# Pleurotus ostreatus ADF-H domain-containing protein (PLEOSDRAFT_1099406)

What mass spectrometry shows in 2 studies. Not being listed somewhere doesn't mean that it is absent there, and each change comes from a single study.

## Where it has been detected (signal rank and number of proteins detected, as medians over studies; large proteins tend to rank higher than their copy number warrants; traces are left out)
  cultured cells [no. 1100 of 3500 (2 studies, 880 to 1300)]

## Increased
  xylose only vs glucose only as carbon source — Pleurotus ostreatus mycelium grown in submerged culture — 2.1-fold (n=2)
  30% glucose/70% xylose vs glucose only as carbon source — Pleurotus ostreatus mycelium grown in submerged culture — 1.9-fold (n=2)